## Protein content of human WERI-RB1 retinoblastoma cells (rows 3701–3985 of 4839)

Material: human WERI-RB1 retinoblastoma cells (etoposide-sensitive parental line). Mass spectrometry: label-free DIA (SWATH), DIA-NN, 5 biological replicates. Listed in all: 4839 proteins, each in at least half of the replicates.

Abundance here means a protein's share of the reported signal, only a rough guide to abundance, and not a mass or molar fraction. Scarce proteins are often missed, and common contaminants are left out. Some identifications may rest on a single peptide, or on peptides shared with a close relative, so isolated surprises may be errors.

Rank,Gene name,Protein id,Amount (ppm),Found in
3701,MKRN2,Q9H000,20,5/5
3702,INF2,Q27J81,20,5/5
3703,TSEN15,Q8WW01,20,4/5
3704,WDR55,Q9H6Y2,20,5/5
3705,SNF8,Q96H20,20,5/5
3706,SLC44A2,Q8IWA5,20,4/5
3707,HMCES,Q96FZ2,20,5/5
3708,SATB2/SATB1,Q9UPW6,20,5/5
3709,ABHD12,Q8N2K0,20,5/5
3710,GTF2E2,P29084,20,5/5
3711,TTC4,O95801,20,5/5
3712,PTPMT1,Q8WUK0,20,5/5
3713,AP3M2/AP3M1,P53677,20,5/5
3714,TIMM17B,O60830,20,4/5
3715,CRYZL1,O95825,20,5/5
3716,NAV1,Q8NEY1,20,5/5
3717,SLAIN2,Q9P270,20,5/5
3718,RILPL1,Q5EBL4,20,5/5
3719,MTFR1,Q15390,20,5/5
3720,PIAS1/PIAS2,O75925,20,5/5
3721,ARFGEF1/ARFGEF2,Q9Y6D6,20,5/5
3722,C3,P01024,20,4/5
3723,SFSWAP,Q12872,20,5/5
3724,UBL7,Q96S82,20,5/5
3725,PANK4,Q9NVE7,20,5/5
3726,H3-3A,P84243,20,4/5
3727,CRCP,O75575,20,5/5
3728,DCP1A,Q9NPI6,20,5/5
3729,SCYL2,Q6P3W7,20,5/5
3730,BICD2,Q8TD16,20,5/5
3731,CSNK1A1,P48729,20,4/5
3732,RNF25,Q96BH1,20,5/5
3733,EXOC1,Q9NV70,20,5/5
3734,WDFY1,Q8IWB7,20,5/5
3735,FHL2,Q14192,20,5/5
3736,DRG2,P55039,20,5/5
3737,OS9,Q13438,20,5/5
3738,BCKDK,O14874,20,5/5
3739,FIZ1,Q96SL8,20,5/5
3740,GSTZ1,O43708,20,5/5
3741,NECTIN2,Q92692,20,5/5
3742,REXO4,Q9GZR2,20,5/5
3743,OTUD6B,Q8N6M0,19,5/5
3744,PLOD1,Q02809,19,5/5
3745,SDE2,Q6IQ49,19,5/5
3746,MICALL1,Q8N3F8,19,5/5
3747,OSTF1,Q92882,19,5/5
3748,KCTD12,Q96CX2,19,5/5
3749,ABCB6,Q9NP58,19,5/5
3750,TOE1,Q96GM8,19,5/5
3751,GTF3C3,Q9Y5Q9,19,5/5
3752,ZNF740,Q8NDX6,19,4/5
3753,UQCC6,Q69YU5,19,5/5
3754,IRAK1,P51617,19,5/5
3755,SDR39U1,Q9NRG7,19,5/5
3756,ENPP4/ENPP7,Q9Y6X5,19,4/5
3757,FNBP1L,Q5T0N5,19,5/5
3758,ZNF280D/ZNF280C,Q6N043,19,5/5
3759,ADPRHL1,Q8NDY3,19,5/5
3760,ARFGAP1,Q8N6T3,19,5/5
3761,ORC6,Q9Y5N6,19,5/5
3762,TAF6,P49848,19,5/5
3763,GLMN,Q92990,19,5/5
3764,PRKCI,P41743,19,5/5
3765,ARRB1,P49407,19,5/5
3766,SH2D2A,Q9NP31,19,5/5
3767,CAPN7,Q9Y6W3,19,5/5
3768,CENPC,Q03188,19,5/5
3769,ORC3,Q9UBD5,19,4/5
3770,GTPBP3,Q969Y2,19,5/5
3771,TRMT5,Q32P41,19,5/5
3772,TADA3,O75528,19,5/5
3773,KCTD5,Q9NXV2,19,3/5
3774,NUF2,Q9BZD4,19,5/5
3775,POLR3C,Q9BUI4,19,5/5
3776,POLR1A,O95602,19,5/5
3777,FUCA1,P04066,19,5/5
3778,CASZ1,Q86V15,19,5/5
3779,CASK,O14936,19,5/5
3780,FOXRED1,Q96CU9,19,5/5
3781,TRPT1,Q86TN4,19,5/5
3782,TWSG1,Q9GZX9,19,5/5
3783,SHMT1,P34896,19,5/5
3784,DDHD2,O94830,19,5/5
3785,ARID2,Q68CP9,19,5/5
3786,ANAPC4,Q9UJX5,19,5/5
3787,Mgu,P10746,19,4/5
3788,NAF1,Q96HR8,19,5/5
3789,EXOC6B,Q9Y2D4,19,5/5
3790,KHDC4,Q7Z7F0,19,5/5
3791,PLCB3,Q01970,19,5/5
3792,NEMF,O60524,19,5/5
3793,AFG2A,Q8NB90,19,5/5
3794,STEEP1,Q9H5V9,19,5/5
3795,MAFG,O15525,19,5/5
3796,NGRN,Q9NPE2,18,5/5
3797,KIF3A,Q9Y496,18,5/5
3798,CHMP7,Q8WUX9,18,5/5
3799,ZNF622,Q969S3,18,5/5
3800,MRPS14,O60783,18,5/5
3801,CCDC110,Q8TBZ0,18,5/5
3802,VPS51,Q9UID3,18,5/5
3803,ALDH3A2,P51648,18,5/5
3804,ESS2,Q96DF8,18,5/5
3805,MMS19,Q96T76,18,5/5
3806,ECI2,O75521,18,5/5
3807,KIF21A,Q7Z4S6,18,5/5
3808,PRPF18,Q99633,18,5/5
3809,ZFAND1,Q8TCF1,18,5/5
3810,BRD1,O95696,18,5/5
3811,METTL1,Q9UBP6,18,4/5
3812,NDUFA11,Q86Y39,18,4/5
3813,KRT18,P05783,18,3/5
3814,DCAKD,Q8WVC6,18,5/5
3815,GMPPA,Q96IJ6,18,5/5
3816,ANAPC1,Q9H1A4,18,5/5
3817,UBE4A,Q14139,18,5/5
3818,CCDC25,Q86WR0,18,5/5
3819,EPDR1,Q9UM22,18,5/5
3820,GHITM,Q9H3K2,18,5/5
3821,RAB8B,Q92930,18,4/5
3822,GTPBP10,A4D1E9,18,5/5
3823,UBE4B,O95155,18,4/5
3824,ABCF3,Q9NUQ8,18,5/5
3825,KIF20A,O95235,18,5/5
3826,GGA3,Q9NZ52,18,4/5
3827,ADGRL2,O95490,18,4/5
3828,MVP,Q14764,18,5/5
3829,ISG20L2,Q9H9L3,18,5/5
3830,SMIM20,Q8N5G0,18,5/5
3831,CCDC174,Q6PII3,18,5/5
3832,ZKSCAN8,Q15776,18,5/5
3833,RDH13,Q8NBN7,18,5/5
3834,RFLNB,Q8N5W9,18,5/5
3835,PATZ1,Q9HBE1,18,5/5
3836,MLST8,Q9BVC4,18,5/5
3837,FERMT2,Q96AC1,18,5/5
3838,B4GAT1,O43505,18,5/5
3839,RP9,Q8TA86,18,5/5
3840,PEX14,O75381,18,5/5
3841,FOXJ3,Q9UPW0,18,5/5
3842,SAMD4B,Q5PRF9,18,4/5
3843,PXN,P49023,18,5/5
3844,ACYP2,P14621,18,5/5
3845,EHD3/EHD4,Q9NZN3,18,5/5
3846,CAMLG,P49069,18,5/5
3847,DTNBP1,Q96EV8,18,5/5
3848,TRIM9,Q9C026,18,5/5
3849,SETD1A,O15047,18,5/5
3850,BACH1,O14867,18,5/5
3851,SS18L1,O75177,18,5/5
3852,CHEK2,O96017,18,4/5
3853,FKBP15,Q5T1M5,18,5/5
3854,SHD,Q96IW2,18,5/5
3855,MIER1,Q8N108,18,5/5
3856,ACAD8,Q9UKU7,18,4/5
3857,PAGR1,Q9BTK6,18,5/5
3858,MDC1,Q14676,18,5/5
3859,MRPL10,Q7Z7H8,18,5/5
3860,TRRAP,Q9Y4A5,18,3/5
3861,TBC1D5,Q92609,18,5/5
3862,PNKD,Q8N490,18,5/5
3863,OSBPL11,Q9BXB4,18,5/5
3864,TRIM25,Q14258,18,5/5
3865,CHEK1,O14757,18,5/5
3866,ATP6AP2,O75787,18,5/5
3867,BRAP,Q7Z569,18,5/5
3868,MED20,Q9H944,18,5/5
3869,TAF4,O00268,18,5/5
3870,AKNA,Q7Z591,18,4/5
3871,GOLT1B,Q9Y3E0,17,5/5
3872,ZNF48,Q96MX3,17,5/5
3873,SUN1,O94901,17,5/5
3874,TJP2,Q9UDY2,17,5/5
3875,TARBP2,Q15633,17,5/5
3876,TAX1BP3,O14907,17,5/5
3877,GALE,Q14376,17,5/5
3878,MFN2,O95140,17,4/5
3879,SCLY,Q96I15,17,5/5
3880,ETFDH,Q16134,17,5/5
3881,NUDT2,P50583,17,5/5
3882,POM121/POM121C,Q96HA1,17,5/5
3883,AAMP,Q13685,17,5/5
3884,PALM3,A6NDB9,17,5/5
3885,GOLM1,Q8NBJ4,17,5/5
3886,CD99L2,Q8TCZ2,17,5/5
3887,GGT3P/GGT1/GGT2P,A6NGU5,17,5/5
3888,ASCC3,Q8N3C0,17,4/5
3889,NDUFA3,O95167,17,5/5
3890,CLPTM1,O96005,17,5/5
3891,CLN5,O75503,17,5/5
3892,BRMS1L,Q5PSV4,17,4/5
3893,SALL3/SALL1/SALL2,Q9BXA9,17,4/5
3894,MRPS15,P82914,17,5/5
3895,KIAA1191,Q96A73,17,5/5
3896,BABAM2,Q9NXR7,17,5/5
3897,MRPL32,Q9BYC8,17,5/5
3898,AAMDC,Q9H7C9,17,5/5
3899,C4A,P0C0L4,17,4/5
3900,DVL3/DVL2,Q92997,17,4/5
3901,CWF19L1,Q69YN2,17,5/5
3902,ING4,Q9UNL4,17,5/5
3903,TOM1,O60784,17,5/5
3904,ATN1,P54259,17,5/5
3905,TMEM65,Q6PI78,17,4/5
3906,SEC61A1,P61619,17,4/5
3907,DHODH,Q02127,17,5/5
3908,RPS6KA1,Q15418,17,5/5
3909,CDKAL1,Q5VV42,17,5/5
3910,RNASEH2B,Q5TBB1,17,5/5
3911,POLA2,Q14181,17,5/5
3912,PPFIA1,Q13136,17,5/5
3913,SKIC3,Q6PGP7,17,5/5
3914,RSL24D1,Q9UHA3,17,5/5
3915,NSL1,Q96IY1,17,5/5
3916,CADM4,Q8NFZ8,17,4/5
3917,HINT3,Q9NQE9,17,5/5
3918,PAK4,O96013,17,5/5
3919,MTFP1,Q9UDX5,17,5/5
3920,TIMM8B,Q9Y5J9,17,5/5
3921,ACTR10,Q9NZ32,17,5/5
3922,DNAJC6,O75061,17,3/5
3923,PIGK,Q92643,17,5/5
3924,TMF1,P82094,17,5/5
3925,FHIP2A,Q5W0V3,17,5/5
3926,AACS,Q86V21,17,5/5
3927,TMTC3,Q6ZXV5,17,5/5
3928,DDIT3,P35638,17,4/5
3929,L2HGDH,Q9H9P8,17,5/5
3930,RMI2,Q96E14,17,5/5
3931,DAGLB,Q8NCG7,17,4/5
3932,NHERF2,Q15599,17,5/5
3933,NLE1,Q9NVX2,17,5/5
3934,CEP131,Q9UPN4,17,5/5
3935,SETDB1,Q15047,17,5/5
3936,PPP4R1,Q8TF05,17,5/5
3937,SIKE1,Q9BRV8,17,5/5
3938,SMAP2,Q8WU79,17,5/5
3939,TMEM214,Q6NUQ4,17,4/5
3940,USP8,P40818,17,5/5
3941,ZNF318,Q5VUA4,16,5/5
3942,PTK7,Q13308,16,5/5
3943,KBTBD11,O94819,16,5/5
3944,EXOC8,Q8IYI6,16,5/5
3945,GET4,Q7L5D6,16,5/5
3946,PRPF39,Q86UA1,16,4/5
3947,PUS1,Q9Y606,16,5/5
3948,TDP2,O95551,16,5/5
3949,P4HA1,P13674,16,5/5
3950,HIP1R,O75146,16,5/5
3951,PPWD1,Q96BP3,16,5/5
3952,IFRD1,O00458,16,5/5
3953,MECR,Q9BV79,16,4/5
3954,ANKS1A,Q92625,16,5/5
3955,MED8,Q96G25,16,5/5
3956,ERAL1,O75616,16,5/5
3957,TBC1D4,O60343,16,5/5
3958,NCDN,Q9UBB6,16,5/5
3959,SCAMP4,Q969E2,16,5/5
3960,TCAF1,Q9Y4C2,16,5/5
3961,NIBAN2,Q96TA1,16,5/5
3962,CDC42BPB,Q9Y5S2,16,5/5
3963,CXXC1,Q9P0U4,16,4/5
3964,VPS36,Q86VN1,16,5/5
3965,RUNDC3A,Q59EK9,16,4/5
3966,FAM117B,Q6P1L5,16,5/5
3967,RBP3,P10745,16,5/5
3968,TONSL,Q96HA7,16,5/5
3969,NDUFAF5,Q5TEU4,16,5/5
3970,NUDCD3,Q8IVD9,16,5/5
3971,COPS7A,Q9UBW8,16,5/5
3972,TBC1D10A,Q9BXI6,16,5/5
3973,JMJD7,P0C870,16,5/5
3974,TMED8,Q6PL24,16,5/5
3975,ARFIP2,P53365,16,5/5
3976,GMPR2,Q9P2T1,16,5/5
3977,PRKAG1,P54619,16,5/5
3978,AMPD3,Q01432,16,5/5
3979,CBR4,Q8N4T8,16,5/5
3980,RBMXL1,Q96E39,16,5/5
3981,THAP11,Q96EK4,16,5/5
3982,PWP1,Q13610,16,5/5
3983,AGFG1,P52594,16,5/5
3984,MGAT5,Q09328,16,5/5
3985,TATDN1,Q6P1N9,16,5/5